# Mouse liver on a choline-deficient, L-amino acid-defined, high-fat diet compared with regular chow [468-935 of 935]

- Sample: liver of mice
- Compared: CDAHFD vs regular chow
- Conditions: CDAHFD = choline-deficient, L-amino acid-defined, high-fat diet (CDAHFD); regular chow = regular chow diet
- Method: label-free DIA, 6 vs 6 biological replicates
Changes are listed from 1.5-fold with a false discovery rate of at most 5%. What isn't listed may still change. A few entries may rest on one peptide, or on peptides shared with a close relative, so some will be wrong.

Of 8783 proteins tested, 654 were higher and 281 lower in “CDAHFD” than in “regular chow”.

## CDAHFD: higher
- Haus8 [Q99L00] — 2x, 6/6 agree
- Iqgap1 [Q9JKF1] — 2x, 6/6 agree
- Lpxn [Q99N69] — 2x, 6/6 agree
- Adgre5 [Q9Z0M6] — 2x, 6/6 agree
- Mup21 [Q80YX8] — 2x, 6/6 agree
- Sh3pxd2b [A2AAY5] — 2x, 5/5 agree
- Hck [P08103] — 2x, 6/6 agree
- Gpsm3 [Q3U1Z5] — 2x, 6/6 agree
- Tor3a [Q9ER38] — 2x, 6/6 agree
- Rac2 [Q05144] — 2x, 6/6 agree
- Siglec1 [Q62230] — 2x, 6/6 agree
- Pdlim4 [P70271] — 2x, 6/6 agree
- Loxl2 [P58022] — 2x, 6/6 agree
- Abcd2 [Q61285] — 2x, 6/6 agree
- Pcna [P17918] — 2x, 6/6 agree
- Btk [P35991] — 2x, 6/6 agree
- Pcyt1a [P49586] — 2x, 6/6 agree
- Mthfd1l [Q3V3R1] — 2x, 6/6 agree
- Abr [Q5SSL4] — 2x, 6/6 agree
- Inpp5d [Q9ES52] — 2x, 6/6 agree
- Pak1 [O88643] — 2x, 6/6 agree
- Sting1 [Q3TBT3] — 2x, 6/6 agree
- Trim30a [P15533] — 1.9x, 6/6 agree
- Ppp1r18 [Q8BQ30] — 1.9x, 6/6 agree
- Itgal [P24063] — 1.9x, 6/6 agree
- Mafk [Q61827] — 1.9x, 6/6 agree
- Hsd17b13 [Q8VCR2] — 1.9x, 6/6 agree
- Pla2g4a [P47713] — 1.9x, 6/6 agree
- Enpp2 [Q9R1E6] — 1.9x, 6/6 agree
- H2-Q4 [Q8HWB2] — 1.9x, 6/6 agree
- Nrp1 [P97333] — 1.9x, 6/6 agree
- Agpat3 [Q9D517] — 1.9x, 6/6 agree
- Plod1 [Q9R0E2] — 1.9x, 6/6 agree
- Ormdl2 [Q9CQZ0] — 1.9x, 6/6 agree
- Sh3bp1 [P55194] — 1.9x, 6/6 agree
- Plekho1 [Q9JIY0] — 1.9x, 6/6 agree
- Niban1 [Q3UW53] — 1.9x, 6/6 agree
- Clec6a [Q9JKF4] — 1.9x, 6/6 agree
- Cyp8b1 [O88962] — 1.9x, 6/6 agree
- Tmub1 [Q9JMG3] — 1.9x, 6/6 agree
- Ifi30 [Q9ESY9] — 1.9x, 6/6 agree
- Mustn1 [Q99JI1] — 1.9x, 5/6 agree
- Sh3bgrl3 [Q91VW3] — 1.9x, 5/6 agree
- Plin5 [Q8BVZ1] — 1.9x, 6/6 agree
- Serpina10 [Q8R121] — 1.9x, 6/6 agree
- Nckap1l [Q8K1X4] — 1.9x, 6/6 agree
- Ddx60 [E9PZQ1] — 1.9x, 6/6 agree
- Casc3 [Q8K3W3] — 1.9x, 6/6 agree
- Cd74 [P04441] — 1.9x, 5/6 agree
- Serpinh1 [P19324] — 1.9x, 6/6 agree
- Kctd12 [Q6WVG3] — 1.9x, 6/6 agree
- Cp [Q61147] — 1.9x, 6/6 agree
- Yif1a [Q91XB7] — 1.9x, 6/6 agree
- Plod3 [Q9R0E1] — 1.9x, 6/6 agree
- Irf2bp2 [E9Q1P8] — 1.9x, 6/6 agree
- Apol9b [Q8C7I4] — 1.9x, 6/6 agree
- Tmem176b [Q9R1Q6] — 1.9x, 6/6 agree
- Slfn5 [Q8CBA2] — 1.9x, 6/6 agree
- Fen1 [P39749] — 1.9x, 6/6 agree
- Slc1a5 [P51912] — 1.9x, 6/6 agree
- Marcksl1 [P28667] — 1.9x, 5/6 agree
- Fes [P16879] — 1.9x, 5/5 agree
- Basp1 [Q91XV3] — 1.9x, 6/6 agree
- Ppp1r12b [Q8BG95] — 1.9x, 5/5 agree
- Pgm3 [Q9CYR6] — 1.9x, 6/6 agree
- Slc7a8 [Q9QXW9] — 1.9x, 6/6 agree
- Tmem176a [Q9DCS1] — 1.9x, 6/6 agree
- Nfkbie [O54910] — 1.9x, 5/5 agree
- Ap3s2 [Q8BSZ2] — 1.9x, 6/6 agree
- Pla2g7 [Q60963] — 1.9x, 6/6 agree
- Myof [Q69ZN7] — 1.9x, 6/6 agree
- Far1 [Q922J9] — 1.9x, 6/6 agree
- Sp100 [O35892] — 1.9x, 6/6 agree
- Mug1 [P28665] — 1.8x, 6/6 agree
- Arhgdib [Q61599] — 1.8x, 6/6 agree
- Slc25a30 [Q9CR58] — 1.8x, 6/6 agree
- H2-T23 [P06339] — 1.8x, 6/6 agree
- Glipr2 [Q9CYL5] — 1.8x, 6/6 agree
- Aif1 [O70200] — 1.8x, 6/6 agree
- Colgalt1 [Q8K297] — 1.8x, 6/6 agree
- Cmpk2 [Q3U5Q7] — 1.8x, 6/6 agree
- Smc2 [Q8CG48] — 1.8x, 6/6 agree
- Tlr7 [P58681] — 1.8x, 6/6 agree
- Elmo1 [Q8BPU7] — 1.8x, 6/6 agree
- Rab30 [Q923S9] — 1.8x, 6/6 agree
- Tnfaip8 [Q921Z5] — 1.8x, 6/6 agree
- Gvin1 [Q80SU7] — 1.8x, 6/6 agree
- Fblim1 [Q71FD7] — 1.8x, 6/6 agree
- Igkv4-58 [A0A075B5M2] — 1.8x, 6/6 agree
- Apof [Q91V80] — 1.8x, 6/6 agree
- Pvr [Q8K094] — 1.8x, 6/6 agree
- Igfbp4 [P47879] — 1.8x, 6/6 agree
- Hpf1 [Q8CFE2] — 1.8x, 6/6 agree
- Spp2 [Q8K1I3] — 1.8x, 6/6 agree
- Hk2 [O08528] — 1.8x, 6/6 agree
- Abcc1 [O35379] — 1.8x, 6/6 agree
- Fkbp10 [Q61576] — 1.8x, 6/6 agree
- Fgl1 [Q71KU9] — 1.8x, 6/6 agree
- Reep6 [Q9JM62] — 1.8x, 6/6 agree
- Prg3 [Q9JL95] — 1.8x, 6/6 agree
- Dock11 [A2AF47] — 1.8x, 5/5 agree
- Apoa5 [Q8C7G5] — 1.8x, 6/6 agree
- Ighg2b [P01867] — 1.8x, 6/6 agree
- Pkm [P52480] — 1.8x, 6/6 agree
- Fcer1g [P20491] — 1.8x, 6/6 agree
- Syn1 [O88935] — 1.8x, 5/5 agree
- Lbh [Q9CX60] — 1.8x, 4/4 agree
- Pdlim7 [Q3TJD7] — 1.8x, 6/6 agree
- Epha2 [Q03145] — 1.8x, 6/6 agree
- Rarres2 [Q9DD06] — 1.8x, 6/6 agree
- Ncoa7 [Q6DFV7] — 1.8x, 6/6 agree
- Tmem41a [Q9D8U2] — 1.8x, 6/6 agree
- Slc37a2 [Q9WU81] — 1.8x, 6/6 agree
- Mlkl [Q9D2Y4] — 1.8x, 6/6 agree
- Tmem167a [Q9CR64] — 1.8x, 6/6 agree
- Rab11fip4 [Q8BQP8] — 1.8x, 5/5 agree
- Plek [Q9JHK5] — 1.8x, 6/6 agree
- Igkv17-121 [A0A075B5K3] — 1.8x, 6/6 agree
- Sun2 [Q8BJS4] — 1.8x, 6/6 agree
- Cyp2a5 [P20852] — 1.8x, 6/6 agree
- Ppm1h [Q3UYC0] — 1.8x, 6/6 agree
- Cyrib [Q921M7] — 1.8x, 6/6 agree
- Ighm [P01872] — 1.8x, 6/6 agree
- Igkv8-30 [A0A140T8M3] — 1.8x, 6/6 agree
- Slc41a3 [Q921R8] — 1.8x, 6/6 agree
- Aldh3b1 [Q80VQ0] — 1.8x, 6/6 agree
- Cotl1 [Q9CQI6] — 1.8x, 6/6 agree
- Tagln2 [Q9WVA4] — 1.8x, 6/6 agree
- Abhd4 [Q8VD66] — 1.8x, 6/6 agree
- Igkv19-93 [A0A075B6D5] — 1.8x, 6/6 agree
- Dgat2 [Q9DCV3] — 1.8x, 6/6 agree
- F13b [Q07968] — 1.8x, 6/6 agree
- Pycard [Q9EPB4] — 1.8x, 5/6 agree
- Fermt3 [Q8K1B8] — 1.8x, 6/6 agree
- Them6 [Q80ZW2] — 1.8x, 6/6 agree
- Dnajc10 [Q9DC23] — 1.8x, 6/6 agree
- App [P12023] — 1.8x, 6/6 agree
- Mppe1 [Q80XL7] — 1.7x, 6/6 agree
- Acot2 [Q9QYR9] — 1.7x, 5/6 agree
- Nr1i3 [O35627] — 1.7x, 6/6 agree
- Lpin2 [Q99PI5] — 1.7x, 6/6 agree
- Fabp2 [P55050] — 1.7x, 6/6 agree
- Apaf1 [O88879] — 1.7x, 6/6 agree
- Wipf3 [P0C7L0] — 1.7x, 6/6 agree
- Bin2 [D3Z6Q9] — 1.7x, 6/6 agree
- Limd2 [Q8BGB5] — 1.7x, 5/5 agree
- Themis2 [Q91YX0] — 1.7x, 6/6 agree
- Selenop [P70274] — 1.7x, 6/6 agree
- Gpcpd1 [Q8C0L9] — 1.7x, 6/6 agree
- Gprc5c [Q8K3J9] — 1.7x, 6/6 agree
- Dbn1 [Q9QXS6] — 1.7x, 6/6 agree
- Dok2 [O70469] — 1.7x, 6/6 agree
- Smchd1 [Q6P5D8] — 1.7x, 6/6 agree
- Fgd2 [Q8BY35] — 1.7x, 6/6 agree
- P3h1 [Q3V1T4] — 1.7x, 6/6 agree
- Alpl [P09242] — 1.7x, 5/6 agree
- Prex1 [Q69ZK0] — 1.7x, 6/6 agree
- Dennd4b [Q3U1Y4] — 1.7x, 6/6 agree
- Ifi204 [P0DOV2] — 1.7x, 6/6 agree
- Ifi211 [P0DOV1] — 1.7x, 6/6 agree
- Prkcd [P28867] — 1.7x, 5/6 agree
- Fn1 [P11276] — 1.7x, 6/6 agree
- Dbndd2 [Q9CRD4] — 1.7x, 6/6 agree
- Icam1 [P13597] — 1.7x, 6/6 agree
- Rap2b [P61226] — 1.7x, 6/6 agree
- Pfkp [Q9WUA3] — 1.7x, 5/6 agree
- Dnajc9 [Q91WN1] — 1.7x, 6/6 agree
- Clca3a1 [Q9QX15] — 1.7x, 6/6 agree
- P18528, Ig heavy chain V region 6.96 — 1.7x, 5/6 agree
- Gpx7 [Q99LJ6] — 1.7x, 6/6 agree
- Pola1 [P33609] — 1.7x, 6/6 agree
- Ubash3b [Q8BGG7] — 1.7x, 6/6 agree
- Ubiad1 [Q9DC60] — 1.7x, 6/6 agree
- Marcks [P26645] — 1.7x, 5/6 agree
- Mafb [P54841] — 1.7x, 4/4 agree
- P4hb [P09103] — 1.7x, 6/6 agree
- G6pdx [Q00612] — 1.7x, 6/6 agree
- Lacc1 [Q8BZT9] — 1.7x, 6/6 agree
- Slc40a1 [Q9JHI9] — 1.7x, 6/6 agree
- Ampd3 [O08739] — 1.7x, 6/6 agree
- Rarres1 [F6ZIS7] — 1.7x, 6/6 agree
- Mug2 [P28666] — 1.7x, 6/6 agree
- Nes [Q6P5H2] — 1.7x, 6/6 agree
- Hpx [Q91X72] — 1.7x, 6/6 agree
- Anxa2 [P07356] — 1.7x, 6/6 agree
- Irs2 [P81122] — 1.7x, 6/6 agree
- Orm1 [Q60590] — 1.7x, 6/6 agree
- Arhgef6 [Q8K4I3] — 1.7x, 6/6 agree
- H2ac4/H2ac6/H2ac7/… [C0HKE1] — 1.7x, 6/6 agree
- Mrc2 [Q64449] — 1.7x, 6/6 agree
- Igkv8-24 [A0A140T8P5] — 1.7x, 6/6 agree
- Vav1 [P27870] — 1.7x, 6/6 agree
- Me2 [Q99KE1] — 1.7x, 6/6 agree
- Gde1 [Q9JL56] — 1.7x, 6/6 agree
- Dnmt3a [O88508] — 1.7x, 6/6 agree
- Tap2 [P36371] — 1.7x, 6/6 agree
- Ptpre [P49446] — 1.7x, 5/6 agree
- Trpv2 [Q9WTR1] — 1.7x, 6/6 agree
- Spi1 [P17433] — 1.7x, 5/6 agree
- Abcg3 [Q99P81] — 1.7x, 6/6 agree
- Pola2 [P33611] — 1.7x, 6/6 agree
- Gltp [Q9JL62] — 1.7x, 6/6 agree
- Kctd17 [E0CYQ0] — 1.7x, 5/6 agree
- Pld4 [Q8BG07] — 1.7x, 6/6 agree
- Stk17b [Q8BG48] — 1.7x, 6/6 agree
- Cript [O70333] — 1.7x, 6/6 agree
- H2-L [P01897] — 1.7x, 6/6 agree
- Filip1l [Q6P6L0] — 1.7x, 6/6 agree
- Tmem43 [Q9DBS1] — 1.7x, 6/6 agree
- Fstl1 [Q62356] — 1.7x, 4/4 agree
- Pramex1 [Q9D4Z5] — 1.7x, 3/3 agree
- Fbln1 [Q08879] — 1.7x, 6/6 agree
- 9930111J21Rik1 [Q5SVP0] — 1.7x, 6/6 agree
- Cd55 [Q61475] — 1.7x, 6/6 agree
- Ikbke [Q9R0T8] — 1.7x, 6/6 agree
- Pspc1 [Q8R326] — 1.7x, 6/6 agree
- Hat1 [Q8BY71] — 1.7x, 6/6 agree
- Abcg1 [Q64343] — 1.6x, 5/6 agree
- Sparc [P07214] — 1.6x, 6/6 agree
- Tnfrsf1b [P25119] — 1.6x, 6/6 agree
- Rcn3 [Q8BH97] — 1.6x, 5/6 agree
- Pacc1 [Q9D771] — 1.6x, 6/6 agree
- Tmem192 [Q9CXT7] — 1.6x, 6/6 agree
- Pros1 [Q08761] — 1.6x, 6/6 agree
- Calhm2 [Q8VEC4] — 1.6x, 5/5 agree
- Procr [Q64695] — 1.6x, 6/6 agree
- Lrg1 [Q91XL1] — 1.6x, 6/6 agree
- Eeig1 [Q78T81] — 1.6x, 6/6 agree
- Minpp1 [Q9Z2L6] — 1.6x, 6/6 agree
- Arhgap27 [A2AB59] — 1.6x, 6/6 agree
- Rnf213 [E9Q555] — 1.6x, 6/6 agree
- Rtn4 [Q99P72] — 1.6x, 6/6 agree
- Stat1 [P42225] — 1.6x, 6/6 agree
- Arhgap4 [B1AUY3] — 1.6x, 6/6 agree
- Pold1 [P52431] — 1.6x, 6/6 agree
- Znf750 [Q8BH05] — 1.6x, 6/6 agree
- P3h3 [Q8CG70] — 1.6x, 6/6 agree
- Msn [P26041] — 1.6x, 6/6 agree
- Rhob [P62746] — 1.6x, 6/6 agree
- Ppic [P30412] — 1.6x, 6/6 agree
- Abcb1a [P21447] — 1.6x, 6/6 agree
- Dhx58 [Q99J87] — 1.6x, 6/6 agree
- Stk11ip [Q3TAA7] — 1.6x, 6/6 agree
- Ckap4 [Q8BMK4] — 1.6x, 5/6 agree
- Thbd [P15306] — 1.6x, 6/6 agree
- Trdmt1 [O55055] — 1.6x, 6/6 agree
- Gstp3 [F6RWR5] — 1.6x, 6/6 agree
- Rtp4 [Q9ER80] — 1.6x, 6/6 agree
- Cyp39a1 [Q9JKJ9] — 1.6x, 6/6 agree
- Arfgap3 [Q9D8S3] — 1.6x, 6/6 agree
- Herc6 [F2Z461] — 1.6x, 6/6 agree
- Ccdc126 [Q8BIS8] — 1.6x, 6/6 agree
- Fyb1 [O35601] — 1.6x, 6/6 agree
- Apol9a [Q8VDU3] — 1.6x, 6/6 agree
- Tnfaip3 [Q60769] — 1.6x, 6/6 agree
- Fhip2b [Q80YR2] — 1.6x, 6/6 agree
- Ctdnep1 [Q3TP92] — 1.6x, 6/6 agree
- Tapbp [Q9R233] — 1.6x, 6/6 agree
- Casp1 [P29452] — 1.6x, 6/6 agree
- Ighv1-42 [A0A075B5V6] — 1.6x, 6/6 agree
- P4ha1 [Q60715] — 1.6x, 6/6 agree
- Ccl9 [P51670] — 1.6x, 6/6 agree
- Tubb6 [Q922F4] — 1.6x, 6/6 agree
- C5ar2 [Q8BW93] — 1.6x, 6/6 agree
- Cycs [P62897] — 1.6x, 6/6 agree
- Mup20 [Q5FW60] — 1.6x, 6/6 agree
- Crybg1 [A0A0G2JG52] — 1.6x, 6/6 agree
- Btnl9 [Q8BJE2] — 1.6x, 6/6 agree
- Wdr62 [Q3U3T8] — 1.6x, 6/6 agree
- Abcg8 [Q9DBM0] — 1.6x, 6/6 agree
- Twf2 [Q9Z0P5] — 1.6x, 6/6 agree
- Trim34a [Q99PP6] — 1.6x, 6/6 agree
- Rsrp1 [Q3UC65] — 1.6x, 6/6 agree
- Plekho2 [Q8K124] — 1.6x, 6/6 agree
- Dpm3 [Q9D1Q4] — 1.6x, 6/6 agree
- Srebf2 [Q3U1N2] — 1.6x, 6/6 agree
- Cttnbp2nl [Q99LJ0] — 1.6x, 6/6 agree
- Cyp17a1 [P27786] — 1.6x, 6/6 agree
- Micall2 [Q3TN34] — 1.6x, 6/6 agree
- Fli1 [P26323] — 1.6x, 6/6 agree
- Hsd17b11 [Q9EQ06] — 1.6x, 6/6 agree
- B3glct [Q8BHT6] — 1.6x, 6/6 agree
- Extl1 [Q9JKV7] — 1.6x, 6/6 agree
- Tbxas1 [P36423] — 1.6x, 6/6 agree
- Plvap [Q91VC4] — 1.6x, 6/6 agree
- Emilin1 [Q99K41] — 1.6x, 6/6 agree
- Igsf11 [P0C673] — 1.6x, 3/3 agree
- Fcgr1 [P26151] — 1.6x, 6/6 agree
- Paox [Q8C0L6] — 1.6x, 6/6 agree
- Cnpy3 [Q9DAU1] — 1.6x, 6/6 agree
- Epb41l3 [Q9WV92] — 1.6x, 6/6 agree
- Unc13d [B2RUP2] — 1.6x, 6/6 agree
- Trex1 [Q91XB0] — 1.6x, 6/6 agree
- Cdipt [Q8VDP6] — 1.6x, 6/6 agree
- Vim [P20152] — 1.6x, 5/6 agree
- Gmip [Q6PGG2] — 1.6x, 6/6 agree
- Ap1s2 [Q9DB50] — 1.6x, 6/6 agree
- Rftn1 [Q6A0D4] — 1.6x, 6/6 agree
- Rgs10 [Q9CQE5] — 1.6x, 6/6 agree
- Mad2l1 [Q9Z1B5] — 1.6x, 6/6 agree
- Creb3l3 [Q91XE9] — 1.6x, 6/6 agree
- H2-Q7/H2-Q9 [P14429] — 1.6x, 5/6 agree
- Dnmt1 [P13864] — 1.6x, 6/6 agree
- Cybb [Q61093] — 1.6x, 5/6 agree
- Rcsd1 [Q3UZA1] — 1.6x, 6/6 agree
- Ckb [Q04447] — 1.6x, 6/6 agree
- Dhdds [Q99KU1] — 1.6x, 6/6 agree
- Cda [P56389] — 1.6x, 6/6 agree
- Pcsk6 [F6XJP7] — 1.6x, 6/6 agree
- Itm2c [Q91VK4] — 1.6x, 6/6 agree
- Synpo [Q8CC35] — 1.6x, 6/6 agree
- Ppp1r9b [Q6R891] — 1.6x, 6/6 agree
- Nol12 [Q8BG17] — 1.6x, 6/6 agree
- Zfp36 [P22893] — 1.6x, 3/3 agree
- Ero1b [Q8R2E9] — 1.6x, 6/6 agree
- Golt1b [Q9CR60] — 1.6x, 6/6 agree
- Mast2 [Q60592] — 1.6x, 5/5 agree
- Impdh1 [P50096] — 1.6x, 6/6 agree
- Rcn2 [Q8BP92] — 1.6x, 6/6 agree
- Lyve1 [Q8BHC0] — 1.6x, 6/6 agree
- Phf11 [A6H5X4] — 1.6x, 6/6 agree
- Cldn3 [Q9Z0G9] — 1.6x, 6/6 agree
- Tcf7l2 [Q924A0] — 1.6x, 4/4 agree
- Tbc1d1 [Q60949] — 1.6x, 6/6 agree
- Vasp [P70460] — 1.6x, 6/6 agree
- Ifi203 [O35368] — 1.6x, 6/6 agree
- Map4k4 [P97820] — 1.5x, 5/6 agree
- Fhl3 [Q9R059] — 1.5x, 6/6 agree
- Msh3 [P13705] — 1.5x, 3/3 agree
- Il16 [O54824] — 1.5x, 6/6 agree
- H1-1 [P43275] — 1.5x, 6/6 agree
- Slc3a2 [P10852] — 1.5x, 6/6 agree
- Furin [P23188] — 1.5x, 6/6 agree
- Lama1 [P19137] — 1.5x, 6/6 agree
- Rundc1 [Q0VDN7] — 1.5x, 5/5 agree
- Cyp4f16 [Q99N17] — 1.5x, 5/6 agree
- Hmgn2 [P09602] — 1.5x, 5/5 agree
- Adgre4 [Q91ZE5] — 1.5x, 5/6 agree
- Senp2 [Q91ZX6] — 1.5x, 5/5 agree
- Eif4e3 [Q9DBB5] — 1.5x, 6/6 agree
- Map3k1 [P53349] — 1.5x, 5/6 agree
- Eef2kmt [Q3UZW7] — 1.5x, 6/6 agree
- Ahnak [E9Q616] — 1.5x, 6/6 agree
- Tdp1 [Q8BJ37] — 1.5x, 6/6 agree
- Rpl35 [Q6ZWV7] — 1.5x, 6/6 agree
- Cst3 [P21460] — 1.5x, 6/6 agree
- Pex39 [Q9D727] — 1.5x, 6/6 agree
- F5 [O88783] — 1.5x, 6/6 agree
- Robo2 [Q7TPD3] — 1.5x, 6/6 agree
- Tmem120a [Q8C1E7] — 1.5x, 6/6 agree
- Tprg1l [Q9DBS2] — 1.5x, 6/6 agree
- Slc45a3 [Q8K0H7] — 1.5x, 3/3 agree
- Psmb10 [O35955] — 1.5x, 6/6 agree
- Poglut3 [G5E897] — 1.5x, 6/6 agree
- Efemp2 [Q9WVJ9] — 1.5x, 6/6 agree
- Azgp1 [Q64726] — 1.5x, 6/6 agree
- Nenf [Q9CQ45] — 1.5x, 6/6 agree
- Dhrs7 [Q9CXR1] — 1.5x, 6/6 agree
- Rxrg [P28705] — 1.5x, 6/6 agree
- Cyba [Q61462] — 1.5x, 6/6 agree
- Mfsd12 [Q3U481] — 1.5x, 6/6 agree
- Mndal [D0QMC3] — 1.5x, 6/6 agree
- Dok1 [P97465] — 1.5x, 6/6 agree
- Mmrn2 [A6H6E2] — 1.5x, 6/6 agree
- Ccnd1 [P25322] — 1.5x, 6/6 agree
- Coprs [Q9CQ13] — 1.5x, 6/6 agree
- Josd2 [Q9CR30] — 1.5x, 6/6 agree
- Cdc42ep2 [Q8JZX9] — 1.5x, 5/5 agree
- Ces2g [E9PV38] — 1.5x, 6/6 agree
- Trim47 [Q8C0E3] — 1.5x, 5/6 agree
- Nt5dc2 [A0A2I3BR81] — 1.5x, 6/6 agree
- Tap1 [P21958] — 1.5x, 6/6 agree
- Irag2 [Q60664] — 1.5x, 6/6 agree
- Dynlt1 [P51807] — 1.5x, 6/6 agree
- Adipor2 [Q8BQS5] — 1.5x, 6/6 agree
- Cnpy2 [Q9QXT0] — 1.5x, 6/6 agree
- Dad1 [P61804] — 1.5x, 6/6 agree
- Gbp9 [Q8BTS3] — 1.5x, 6/6 agree
- Mcam [Q8R2Y2] — 1.5x, 6/6 agree
- Pecam1 [Q08481] — 1.5x, 6/6 agree
- Ubl7 [Q91W67] — 1.5x, 6/6 agree
- Gbp6 [A0A0G2JDV3] — 1.5x, 6/6 agree
- Tmpo [Q61033] — 1.5x, 6/6 agree
- Il18bp [Q9Z0M9] — 1.5x, 6/6 agree
- Cdyl [Q9WTK2] — 1.5x, 5/6 agree
- Igfbp7 [Q61581] — 1.5x, 6/6 agree
- Map3k6 [Q9WTR2] — 1.5x, 5/5 agree
- Bche [Q03311] — 1.5x, 6/6 agree

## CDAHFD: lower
- Mtatp6 [P00848] — 1.6x, 6/6 agree
- Macrod1 [Q922B1] — 1.6x, 6/6 agree
- St14 [P56677] — 1.6x, 6/6 agree
- Casd1 [Q7TN73] — 1.6x, 6/6 agree
- Pex16 [Q91XC9] — 1.6x, 6/6 agree
- Atg5 [Q99J83] — 1.6x, 6/6 agree
- Phlda1 [Q62392] — 1.6x, 6/6 agree
- Msmo1 [Q9CRA4] — 1.6x, 6/6 agree
- Nmnat1 [Q9EPA7] — 1.6x, 6/6 agree
- Spart [Q8R1X6] — 1.6x, 6/6 agree
- Hacl1 [Q9QXE0] — 1.6x, 6/6 agree
- Fn3k [Q9ER35] — 1.6x, 6/6 agree
- Nat8 [Q9JIY7] — 1.6x, 6/6 agree
- Mob3c [Q8BJG4] — 1.6x, 2/2 agree
- Glt1d1 [A4FUP9] — 1.6x, 6/6 agree
- Pipox [Q9D826] — 1.6x, 6/6 agree
- Rnft1 [Q9DCN7] — 1.6x, 6/6 agree
- Acsm5 [Q8BGA8] — 1.6x, 6/6 agree
- Slc22a28 [B2RT89] — 1.6x, 6/6 agree
- Kyat1 [Q8BTY1] — 1.6x, 6/6 agree
- Slco2b1 [Q8BXB6] — 1.6x, 6/6 agree
- Mvk [Q9R008] — 1.6x, 6/6 agree
- Phkg2 [Q9DB30] — 1.6x, 6/6 agree
- Gstt1 [Q64471] — 1.6x, 6/6 agree
- Micu3 [Q9CTY5] — 1.6x, 4/4 agree
- Repin1 [Q5U4E2] — 1.6x, 6/6 agree
- Arg1 [Q61176] — 1.6x, 6/6 agree
- Wbp2 [P97765] — 1.6x, 6/6 agree
- Pde4d [Q01063] — 1.6x, 4/4 agree
- Fabp1 [P12710] — 1.6x, 6/6 agree
- Ggt6 [Q6PDE7] — 1.6x, 6/6 agree
- Pi4k2a [Q2TBE6] — 1.6x, 6/6 agree
- Mrpl20 [Q9CQL4] — 1.5x, 6/6 agree
- Slc25a16 [Q8C0K5] — 1.5x, 6/6 agree
- Ass1 [P16460] — 1.5x, 6/6 agree
- Tspan33 [Q8R3S2] — 1.5x, 6/6 agree
- Kcnk5 [Q9JK62] — 1.5x, 6/6 agree
- Gaa [P70699] — 1.5x, 6/6 agree
- Slc25a38 [Q91XD8] — 1.5x, 3/3 agree
- Agl [F8VPN4] — 1.5x, 6/6 agree
- Sypl1 [O09117] — 1.5x, 6/6 agree
- Rnps1 [Q99M28] — 1.5x, 6/6 agree
- Dhx32 [Q8BZS9] — 1.5x, 6/6 agree
- Shroom1 [Q5SX79] — 1.5x, 6/6 agree
- Mreg [Q6NVG5] — 1.5x, 5/6 agree
- Gramd1c [Q8CI52] — 1.5x, 6/6 agree
- Tdrkh [Q80VL1] — 1.5x, 6/6 agree
- Rab8a [P55258] — 1.5x, 6/6 agree
- Nags [Q8R4H7] — 1.5x, 6/6 agree
- Rufy2 [Q8R4C2] — 1.5x, 6/6 agree
- Rpusd3 [Q14AI6] — 1.5x, 6/6 agree
- Slc6a9 [P28571] — 1.5x, 6/6 agree
- Pitpnb [P53811] — 1.5x, 6/6 agree
- Fdx1 [P46656] — 1.5x, 6/6 agree
- Slc25a44 [Q8BGF9] — 1.5x, 6/6 agree
- Dnajc11 [Q5U458] — 1.5x, 6/6 agree
- Selenbp2 [Q63836] — 1.5x, 6/6 agree
- Cyp2c23 [E9Q5K4] — 1.5x, 6/6 agree
- Unc13b [Q9Z1N9] — 1.5x, 6/6 agree
- Gucd1 [Q8BZI6] — 1.5x, 6/6 agree
- Dynlt3 [P56387] — 1.5x, 6/6 agree
- Enpep [P16406] — 1.5x, 6/6 agree
- Tpmt [O55060] — 1.5x, 6/6 agree
- Phka1 [P18826] — 1.5x, 6/6 agree
- Tmem129 [Q8K304] — 1.5x, 6/6 agree
- Yipf2 [Q99LP8] — 1.5x, 6/6 agree
- Alkbh7 [Q9D6Z0] — 1.5x, 6/6 agree
- Avl9 [Q80U56] — 1.5x, 6/6 agree
- Nsdhl [Q9R1J0] — 1.5x, 6/6 agree
- Aldh2 [P47738] — 1.5x, 6/6 agree
- Alas2 [P08680] — 1.5x, 6/6 agree
- Nipsnap1 [O55125] — 1.5x, 6/6 agree
- Glo1 [Q9CPU0] — 1.5x, 6/6 agree
- Atp5mf [P56135] — 1.5x, 6/6 agree
- Slc26a6 [Q8CIW6] — 1.5x, 6/6 agree
- Fam135a [Q6NS59] — 1.5x, 6/6 agree
- TCAIM [Q66JZ4] — 1.5x, 6/6 agree
- Ggact [Q923B0] — 1.5x, 6/6 agree
- Uroc1 [Q8VC12] — 1.5x, 6/6 agree
- Pid1 [Q3UBG2] — 1.5x, 6/6 agree